== Replication factor C subunit 2 (RFC2), Chlorocebus sabaeus [A0A0D9S024] ==

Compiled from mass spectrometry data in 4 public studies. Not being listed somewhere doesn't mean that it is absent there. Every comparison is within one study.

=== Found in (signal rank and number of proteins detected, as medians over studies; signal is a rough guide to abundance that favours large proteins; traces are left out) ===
- COS-7 cells [no. 1700 of 7900 (1 study)]
- Vero E6 cells [no. 1600 of 5100 (2 studies, 1300 to 1800)]
- Vero E6 cells (Chlorocebus sabaeus with Severe acute respiratory syndrome coronavirus 2) [no. 1600 of 4400 (3 studies, 1400 to 1800)]